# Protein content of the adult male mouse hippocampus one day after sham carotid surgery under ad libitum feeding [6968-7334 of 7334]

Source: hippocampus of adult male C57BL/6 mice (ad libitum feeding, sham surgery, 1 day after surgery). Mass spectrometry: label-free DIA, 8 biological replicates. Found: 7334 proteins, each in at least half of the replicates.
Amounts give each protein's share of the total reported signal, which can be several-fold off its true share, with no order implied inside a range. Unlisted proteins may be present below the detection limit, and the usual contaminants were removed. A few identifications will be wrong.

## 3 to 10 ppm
symbol,protein name
Ca12,Carbonic anhydrase 12
Ctdsp1,Carboxy-terminal domain RNA polymerase II polypeptide A small phosphatase 1
Ctsc,Dipeptidyl peptidase 1
Dnph1,5-hydroxymethyl-dUMP N-hydrolase
Egr3,Early growth response protein 3
Ercc3,General transcription and DNA repair factor IIH helicase/translocase subunit XPB
Erich5,Glutamate-rich protein 5
Frat1,Proto-oncogene FRAT1
Gng13,Guanine nucleotide-binding protein G(I)/G(S)/G(O) subunit gamma-13
Khdrbs2,"KH domain-containing, RNA-binding, signal transduction-associated protein 2"
Kif1c,Kinesin-like protein KIF1C
Klhl12,Kelch-like protein 12
Mau2,MAU2 chromatid cohesion factor homolog
Nipa1,Magnesium transporter NIPA1
Tmem67,Meckelin
Tti1,TELO2-interacting protein 1 homolog
Ust,Uronyl 2-sulfotransferase
Zmym4,Zinc finger MYM-type protein 4

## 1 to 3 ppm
symbol,protein
Aar2,Protein AAR2 homolog
Abcc9,ATP-binding cassette sub-family C member 9
Aifm2,Ferroptosis suppressor protein 1
Aig1,Androgen-induced gene 1 protein
Akap8,A-kinase anchor protein 8
Alkbh7,"Alpha-ketoglutarate-dependent dioxygenase alkB homolog 7, mitochondrial"
Ankrd52,Serine/threonine-protein phosphatase 6 regulatory ankyrin repeat subunit C
Ano3,Anoctamin-3
Ano4,Anoctamin-4
Ap4e1,AP-4 complex subunit epsilon-1
Ap5b1,AP-5 complex subunit beta-1
Apaf1,Apoptotic protease-activating factor 1
Apbb1ip,Amyloid beta A4 precursor protein-binding family B member 1-interacting protein
Arl4c,ADP-ribosylation factor-like protein 4C
Atf6b,Cyclic AMP-dependent transcription factor ATF-6 beta
Atp23,Mitochondrial inner membrane protease ATP23 homolog
Atxn3,Ataxin-3
B9d1,B9 domain-containing protein 1
Bbs5,BBSome complex member BBS5
Blnk,B-cell linker protein
Bloc1s3,Biogenesis of lysosome-related organelles complex 1 subunit 3
Bnip2,BCL2/adenovirus E1B 19 kDa protein-interacting protein 2
Borcs7,BLOC-1-related complex subunit 7
C1qtnf5,Complement C1q tumor necrosis factor-related protein 5
C9,Complement component C9
Ca10,Carbonic anhydrase-related protein 10
Cacna1h,Voltage-dependent T-type calcium channel subunit alpha-1H
Camkmt,Calmodulin-lysine N-methyltransferase
Carnmt1,Carnosine N-methyltransferase
Casc3,Protein CASC3
Casd1,N-acetylneuraminate (7)9-O-acetyltransferase
Cass4,Cas scaffolding protein family member 4
Ccdc146,Coiled-coil domain-containing protein 146
Ccdc28b,Coiled-coil domain-containing protein 28B
Ccnh,Cyclin-H
Ccnk,Cyclin-K
Ccnl1,Cyclin-L1
Cd14,Monocyte differentiation antigen CD14
Cd151,CD151 antigen
Cd48,CD48 antigen
Cebpzos,Protein CEBPZOS
Cemip2,Cell surface hyaluronidase
Cerk,Ceramide kinase
Cfb,Complement factor B
Chchd10,Coiled-coil-helix-coiled-coil-helix domain containing 10
Chil3,Chitinase-like protein 3
Chrm2,Muscarinic acetylcholine receptor M2
Chst1,Carbohydrate sulfotransferase 1
Cln8,Protein CLN8
Cmc4,Cx9C motif-containing protein 4
Cntn5,Contactin-5
Cox10,"Protoheme IX farnesyltransferase, mitochondrial"
Crabp1,Cellular retinoic acid-binding protein 1
Crocc2,Ciliary rootlet coiled-coil protein 2
Ctdspl,CTD small phosphatase-like protein
Cux1,Homeobox protein cut-like 1
Cyp2s1,Cytochrome P450 2S1
Dcp2,m7GpppN-mRNA hydrolase
Dcun1d5,DCN1-like protein 5
Ddx24,ATP-dependent RNA helicase DDX24
Ddx51,ATP-dependent RNA helicase DDX51
Def8,Differentially expressed in FDCP 8
Dennd6a,Protein DENND6A
Dgcr8,Microprocessor complex subunit DGCR8
Dlc1,Rho GTPase-activating protein 7
Dmac1,Distal membrane-arm assembly complex protein 1
Dnajc17,DnaJ homolog subfamily C member 17
Dock8,Dedicator of cytokinesis protein 8
Dok4,Docking protein 4
Dok5,Docking protein 5
Dok7,Protein Dok-7
Dolk,Dolichol kinase
Dph6,Diphthine--ammonia ligase
Dpy19l3,Protein C-mannosyl-transferase DPY19L3
Dscaml1,Cell adhesion molecule DSCAML1
Efemp1,EGF-containing fibulin-like extracellular matrix protein 1
Eif2ak4,eIF-2-alpha kinase GCN2
Eloa,Elongin-A
Ercc1,DNA excision repair protein ERCC-1
Esrra,Steroid hormone receptor ERR1
Extl3,Exostosin-like 3
Fam114a1,Protein Noxp20
Fat3,Protocadherin Fat 3
Fat4,Protocadherin Fat 4
Fbxo27,F-box only protein 27
Fbxo30,F-box only protein 30
Fbxw5,F-box/WD repeat-containing protein 5
Fdx1,"Adrenodoxin, mitochondrial"
Fetub,Fetuin-B
Fggy,FGGY carbohydrate kinase domain-containing protein
Fhip2b,FHF complex subunit HOOK-interacting protein 2B
Flcn,Folliculin
Foxo3,Forkhead box protein O3
Fyco1,FYVE and coiled-coil domain-containing protein 1
Gbp5,Guanylate-binding protein 5
Gbp9,Guanylate-binding protein 9
Gipc3,PDZ domain-containing protein GIPC3
Glt1d1,Glycosyltransferase 1 domain-containing protein 1
Gnl3,Guanine nucleotide-binding protein-like 3
Gpatch8,G patch domain-containing protein 8
Gps2,G protein pathway suppressor 2
Grip2,Glutamate receptor interacting protein 2
Gtpbp10,GTP-binding protein 10
H6pd,GDH/6PGL endoplasmic bifunctional protein
Hck,Tyrosine-protein kinase HCK
Heatr5a,HEAT repeat-containing protein 5A
Heatr6,HEAT repeat-containing protein 6
Herc3,Hect domain and RLD 3
Hgsnat,Heparan-alpha-glucosaminide N-acetyltransferase
Hif1an,Hypoxia-inducible factor 1-alpha inhibitor
Hira,Protein HIRA
Hopx,Homeodomain-only protein
Ifi47,GTP-binding protein
Ifit3,Interferon-induced protein with tetratricopeptide repeats 3
Ifitm3,Interferon-induced transmembrane protein 3
Ift20,Intraflagellar transport protein 20 homolog
Ift27,Intraflagellar transport protein 27 homolog
Ift80,Intraflagellar transport protein 80 homolog
Igfbp2,Insulin-like growth factor-binding protein 2
Igsf1,Immunoglobulin superfamily member 1
Il18,Interleukin-18
Il33,Interleukin-33
Ints12,Integrator complex subunit 12
Islr,Immunoglobulin superfamily containing leucine-rich repeat protein
Isoc2b,Isochorismatase domain-containing protein 2B
Itfg2,KICSTOR complex protein ITFG2
Ivns1abp,Influenza virus NS1A-binding protein homolog
Josd2,Josephin-2
Kat5,Histone acetyltransferase KAT5
Kcnj13,Inward rectifier potassium channel 13
Kcnj2,Inward rectifier potassium channel 2
Kdm5b,Lysine-specific demethylase 5B
Khdc4,KH homology domain-containing protein 4
Khk,Ketohexokinase
Kiaa0319,Dyslexia-associated protein KIAA0319 homolog
Klc3,Kinesin light chain 3
Klhdc2,Kelch domain-containing protein 2
Klhdc9,Kelch domain-containing protein 9
Klhl5,Kelch-like 5
Lamc3,Laminin subunit gamma-3
Lgals9,Galectin-9
Lmo3,LIM domain only protein 3
Lpl,Lipoprotein lipase
Lrrc41,Leucine-rich repeat-containing protein 41
Man1c1,"alpha-1,2-Mannosidase"
Map2k3,Dual specificity mitogen-activated protein kinase kinase 3
Maz,Myc-associated zinc finger protein
Mcl1,Induced myeloid leukemia cell differentiation protein Mcl-1 homolog
Mdc1,Mediator of DNA damage checkpoint protein 1
Mdm1,Nuclear protein MDM1
Med12,Mediator of RNA polymerase II transcription subunit 12
Med19,Mediator of RNA polymerase II transcription subunit 19
Med30,Mediator of RNA polymerase II transcription subunit 30
Mettl15,12S rRNA N(4)-cytidine methyltransferase METTL15
Mfap3l,Microfibrillar-associated protein 3-like
Micu2,"Calcium uptake protein 2, mitochondrial"
Mocs1,Molybdenum cofactor biosynthesis protein 1
Mpp7,MAGUK p55 subfamily member 7
Mrfap1,MORF4 family-associated protein 1
Mtcl2,Microtubule cross-linking factor 2
Mtss1,Protein MTSS 1
Mup18/Mup17/Mup6/…,Major urinary protein 18
Myh4,Myosin-4
Myo1f,Unconventional myosin-If
Myo7a,Unconventional myosin-VIIa
Myo9b,Unconventional myosin-IXb
Mypop,"Myb-related transcription factor, partner of profilin"
Naa11,N-alpha-acetyltransferase 11
Ncf2,Neutrophil cytosol factor 2
Nde1,Nuclear distribution protein nudE homolog 1
Ndst1,Bifunctional heparan sulfate N-deacetylase/N-sulfotransferase 1
Nfatc2ip,NFATC2-interacting protein
Nlk,Serine/threonine-protein kinase NLK
Nmnat1,Nicotinamide/nicotinic acid mononucleotide adenylyltransferase 1
Nop16,Nucleolar protein 16
Nopchap1,NOP protein chaperone 1
Nos3,Nitric oxide synthase 3
Nr1d1,Nuclear receptor subfamily 1 group D member 1
Nwd1,NACHT domain- and WD repeat-containing protein 1
Oard1,ADP-ribose glycohydrolase OARD1
Ocln,Occludin
Ogfod2,2-oxoglutarate and iron-dependent oxygenase domain-containing protein 2
Olfm3,Noelin-3
Pan2,PAN2-PAN3 deadenylation complex catalytic subunit Pan2
Pan3,PAN2-PAN3 deadenylation complex subunit Pan3
Pcdhb14,Protocadherin beta-14
Pcdhb9,Protocadherin beta 9
Pcdhga6,Protocadherin gamma A6
Pcdhga7,"Protocadherin gamma subfamily A, 7"
Pcnx1,Pecanex-like protein 1
Phc2,Polyhomeotic-like protein 2
Phf6,PHD finger protein 6
Phyh,"Phytanoyl-CoA dioxygenase, peroxisomal"
Pkd2,Polycystin-2
Plekhh3,Pleckstrin homology domain-containing family H member 3
Plpp1,Phospholipid phosphatase 1
Plxdc1,Plexin domain-containing protein 1
Plxnb3,Plexin-B3
Pmch,Pro-MCH
Pnma2,Paraneoplastic antigen Ma2 homolog
Polr3b,DNA-directed RNA polymerase III subunit RPC2
Polr3e,DNA-directed RNA polymerase III subunit RPC5
Ppcdc,Phosphopantothenoylcysteine decarboxylase
Prkrip1,PRKR-interacting protein 1
Prmt9,Protein arginine N-methyltransferase 9
Prorp,Mitochondrial ribonuclease P catalytic subunit
Ptprc,Receptor-type tyrosine-protein phosphatase C
Ptpro,Receptor-type tyrosine-protein phosphatase O
Pxmp2,Peroxisomal membrane protein 2
Q8BP99,UPF0500 protein C1orf216 homolog
Rbm19,Probable RNA-binding protein 19
Rbp4,Retinol-binding protein 4
Rcor3,REST corepressor 3
Reep3,Receptor expression-enhancing protein 3
Rgl2,Ral guanine nucleotide dissociation stimulator-like 2
Rgs9,Regulator of G-protein signaling 9
Ring1,E3 ubiquitin-protein ligase RING1
Rnaseh2a,Ribonuclease H2 subunit A
Rnf113a2,Ring finger protein 113A2
Rnf150,RING finger protein 150
Rnf157,E3 ubiquitin ligase Rnf157
Rnf41,E3 ubiquitin-protein ligase NRDP1
Rpl7l1,Large ribosomal subunit protein uL30-like 1
Rpusd4,"Pseudouridylate synthase RPUSD4, mitochondrial"
Rrm1,Ribonucleoside-diphosphate reductase large subunit
Rrp9,U3 small nucleolar RNA-interacting protein 2
Rxrb,Retinoic acid receptor RXR-beta
Rybp,RING1 and YY1-binding protein
S100a6,Protein S100-A6
Satb2,DNA-binding protein SATB2
Sbno2,Protein strawberry notch homolog 2
Scamp2,Secretory carrier-associated membrane protein 2
Sema3e,Semaphorin-3E
Senp2,Sentrin-specific protease 2
Serpina3m,Serine protease inhibitor A3M
Sesn3,Sestrin-3
Sf3b5,Splicing factor 3B subunit 5
Sfn,14-3-3 protein sigma
Sgce,Epsilon-sarcoglycan
Sh3yl1,SH3 domain-containing YSC84-like protein 1
Shprh,E3 ubiquitin-protein ligase SHPRH
Slc16a3,Monocarboxylate transporter 4
Slc22a8,Organic anion transporter 3
Slc39a4,Zinc transporter ZIP4
Slc39a7,Zinc transporter SLC39A7
Slfn5,Schlafen family member 5
Smarcad1,SWI/SNF-related matrix-associated actin-dependent regulator of chromatin subfamily A containing DEAD/H box 1
Smyd2,N-lysine methyltransferase SMYD2
Sorcs1,VPS10 domain-containing receptor SorCS1
Sox10,Transcription factor SOX-10
Spg11,Spatacsin
Stard13,StAR-related lipid transfer protein 13
Stra6,Receptor for retinol uptake STRA6
Supt7l,STAGA complex 65 subunit gamma
Susd5,Sushi domain containing 5
Taf5l,TAF5-like RNA polymerase II p300/CBP-associated factor-associated factor 65 kDa subunit 5L
Tango6,Transport and Golgi organization protein 6 homolog
Tap1,Antigen peptide transporter 1
Tap2,Antigen peptide transporter 2
Tceal1,Transcription elongation factor A protein-like 1
Tlk1,Serine/threonine-protein kinase tousled-like 1
Tlk2,Serine/threonine-protein kinase tousled-like 2
Tm9sf1,Transmembrane 9 superfamily member 1
Tmem108,Transmembrane protein 108
Tmem181a,Transmembrane protein 181A
Tmem266,Transmembrane protein 266
Tmem51,Transmembrane protein 51
Tmem63a,Mechanosensitive cation channel TMEM63A
Tmem8b,Transmembrane protein 8B
Tnfaip3,Tumor necrosis factor alpha-induced protein 3
Tpcn1,Two pore calcium channel protein 1
Traf7,E3 ubiquitin-protein ligase TRAF7
Trim25,E3 ubiquitin/ISG15 ligase TRIM25
Trim29,Tripartite motif-containing protein 29
Trim35,E3 ubiquitin-protein ligase TRIM35
Trim36,E3 ubiquitin-protein ligase Trim36
Trim37,E3 ubiquitin-protein ligase TRIM37
Trim65,E3 ubiquitin-protein ligase TRIM65
Trip6,Thyroid receptor-interacting protein 6
Tro,Tro protein
Trub1,Pseudouridylate synthase TRUB1
Ttc21b,Tetratricopeptide repeat protein 21B
Ttll1,Polyglutamylase complex subunit TTLL1
Ttll7,Tubulin polyglutamylase TTLL7
Tut4,Terminal uridylyltransferase 4
Txndc11,Thioredoxin domain-containing protein 11
Uaca,Uveal autoantigen with coiled-coil domains and ankyrin repeats
Uba7,Ubiquitin-like modifier-activating enzyme 7
Uhrf2,E3 ubiquitin-protein ligase UHRF2
Unc119,Protein unc-119 homolog A
Urb1,Nucleolar pre-ribosomal-associated protein 1
Urb2,URB2 ribosome biogenesis 2 homolog (S. cerevisiae)
Uri1,Unconventional prefoldin RPB5 interactor
Usp38,Ubiquitin carboxyl-terminal hydrolase 38
Usp45,Ubiquitin carboxyl-terminal hydrolase 45
Usp48,Ubiquitin carboxyl-terminal hydrolase 48
Vav2,Guanine nucleotide exchange factor VAV2
Vav3,Guanine nucleotide exchange factor VAV3
Vps54,Vacuolar protein sorting-associated protein 54
Wrap73,WD repeat-containing protein WRAP73
Xrcc1,DNA repair protein XRCC1
Xylb,Xylulose kinase
Ybx3,Y-box-binding protein 3
Zap70,Tyrosine-protein kinase ZAP-70
Zc3h11a,Zinc finger CCCH domain-containing protein 11A
Zfp37,Zinc finger protein 37
Zfyve16,Zinc finger FYVE domain-containing protein 16
Zfyve26,Zinc finger FYVE domain-containing protein 26
Zgpat,Zinc finger CCCH-type with G patch domain-containing protein
Zkscan1,Zinc finger protein with KRAB and SCAN domains 1
Znf532,Zinc finger protein 532
Znhit2,Zinc finger HIT domain-containing protein 2
Zrsr2-ps1,U2 small nuclear ribonucleoprotein auxiliary factor 35 kDa subunit-related protein 2-like
Zscan26,Zinc finger and SCAN domain-containing protein 26

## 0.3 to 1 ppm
gene,protein name
Bap1,Ubiquitin carboxyl-terminal hydrolase BAP1
Bcar3,Breast cancer anti-estrogen resistance protein 3 homolog
Bola3,BolA-like protein 3
Calhm5,Calcium homeostasis modulator protein 5
Cdk20,Cyclin-dependent kinase 20
Entrep2,Protein ENTREP2
Erg28,Ergosterol biosynthetic protein 28 homolog
Fnbp4,Formin-binding protein 4
Fnip1,Folliculin-interacting protein 1
Gjb1,Gap junction beta-1 protein
Gsdmd,Gasdermin-D
Ighmbp2,DNA-binding protein SMUBP-2
Kics2,KICSTOR subunit 2
Lipt1,"Lipoyl amidotransferase LIPT1, mitochondrial"
Meis2,Homeobox protein Meis2
Mmrn2,Multimerin-2
Neurod6,Neurogenic differentiation factor 6
Nsrp1,Nuclear speckle splicing regulatory protein 1
Ogn,Mimecan
Phf12,PHD finger protein 12
Rhoq,Rho-related GTP-binding protein RhoQ
Rpusd1,RNA pseudouridylate synthase domain-containing protein 1
Srebf2,Sterol regulatory element-binding protein 2
Surf2,Surfeit locus protein 2
Tctn3,Tectonic-3
Tmem176b,Transmembrane protein 176B
Tmem267,Transmembrane protein 267
Tnfaip8l2,Tumor necrosis factor alpha-induced protein 8-like protein 2
Trip10,Cdc42-interacting protein 4
Tubb2b,Tubulin beta-2B chain
Utp18,U3 small nucleolar RNA-associated protein 18 homolog
Utp4,U3 small nucleolar RNA-associated protein 4 homolog
Yae1d1,Yae1 domain containing 1
Zcchc18,Zinc finger CCHC domain-containing protein 18

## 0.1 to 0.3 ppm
gene name,protein name
Wdr3,WD repeat-containing protein 3